Title: Acyp2 Acylphosphatase-2, Rattus norvegicus [P35745]

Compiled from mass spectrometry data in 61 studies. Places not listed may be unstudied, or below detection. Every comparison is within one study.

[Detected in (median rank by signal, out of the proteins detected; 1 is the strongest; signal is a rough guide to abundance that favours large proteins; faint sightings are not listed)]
- skeletal muscle: #240 of 2600 (2 studies, 180 to 290)
- muscle: #180 of 1400 (1 study)
- cerebral cortex: #340 of 3900 (1 study)
- trigeminal ganglion: #390 of 4800 (1 study)
- plantaris muscle: #270 of 1100 (1 study)
- tibialis anterior muscle: #210 of 640 (1 study)
- spinal cord: #700 of 5500 (4 studies, 440 to 1200)
- left ventricle: #940 of 5400 (1 study)
- gastrocnemius muscle: #260 of 400 (1 study)
- right ventricle: #990 of 5300 (1 study)
- right atrium: #1000 of 5700 (1 study)
- heart left ventricle: #840 of 3300 (4 studies, 490 to 1100)
- left atrium: #1100 of 5600 (1 study)
- ependymal cells: #520 of 1100 (1 study)
- visual cortex: #730 of 1900 (1 study)
- hippocampus: #1100 of 4400 (9 studies, middle half 830 to 1200)
- medial prefrontal cortex: #1100 of 4500 (1 study)
- brain: #960 of 2800 (7 studies, 430 to 1400)
- heart: #830 of 2100 (11 studies, middle half 630 to 960)
- INS-1E cells: #1900 of 10000 (1 study)
- frontal cortex: #1500 of 5800 (2 studies, 1400 to 1600)
- nucleus accumbens: #1600 of 5900 (2 studies, 1400 to 1800)
- kidney tubules: #1800 of 5900 (1 study)
- neocortex: #1300 of 3300 (1 study)
- cardiomyocytes: #1700 of 4700 (2 studies, 1300 to 2100)
- glomerulus: #2000 of 6200 (1 study)
- lateral septum: #1600 of 3800 (1 study)
- testis: #1400 of 2900 (3 studies, 1400 to 2400)
- oligodendrocyte precursor cells: #1600 of 3400 (1 study)
- cerebellum molecular layer: #2000 of 5100 (1 study)
- medial amygdala: #1900 of 4500 (1 study)
- cerebellar white matter: #2100 of 4900 (1 study)
- kidney: #2100 of 4000 (4 studies, 1700 to 3400)
- PC12 cells: #1900 of 2900 (2 studies, 1200 to 2500)
- INS-1 832/13 cells: #2200 of 3200 (1 study)
- neurointermediate lobe of pituitary: #4200 of 7400 (2 studies, 3600 to 4700)

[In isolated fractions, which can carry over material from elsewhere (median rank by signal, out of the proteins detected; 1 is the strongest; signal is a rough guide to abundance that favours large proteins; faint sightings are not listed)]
- INS-1E cells, cytoplasm: #1100 of 6800 (1 study)
- frontal cortex, synaptosomes: #1700 of 6700 (1 study)

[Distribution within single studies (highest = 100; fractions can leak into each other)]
- skeletal muscle 100, heart 31, brain 18, testis 4, down to liver 1
- skeletal muscle 100, testis 6, kidney 6, lung 3
- fractions of INS-1E cells: cytoplasm 100, whole 35, membranes 6, nucleus 1

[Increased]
- Rbm20 knockout vs wild type [ventricular heart tissue of 3-week-old rats]: 2.8× (n=8)

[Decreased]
- ATG5 knockout vs wild type [rat PC12 cells (total cell lysate)]: quantified only in Wild type (n=3)

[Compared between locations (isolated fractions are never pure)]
- brain vs liver [Rattus norvegicus]: quantified only in brain (n=3)
- defect callus with scaffold vs contralateral bone, diabetic rats, 21 days [femoral bone tissue of rats]: 1.6× higher (n=4)
- cytoplasm vs total lysate [Rattus norvegicus INS-1E cells]: 1.8× higher (n=3)
- membrane fraction vs total lysate [Rattus norvegicus INS-1E cells]: 6.6× lower (n=3)
- nucleus vs total lysate [Rattus norvegicus INS-1E cells]: 29× lower (n=3)
- liver vs brain [Rattus norvegicus]: 21× lower (n=8, technical repeats)
- lung vs kidney [Rattus norvegicus]: 2.4× lower (n=4)
- skeletal muscle vs liver, both fresh frozen [Rattus norvegicus]: 35× higher (n=4)
- skeletal muscle vs heart [Rattus norvegicus]: 3.9× higher (n=8, technical repeats)
- leg muscle vs kidney [Rattus norvegicus]: 17× higher (n=4)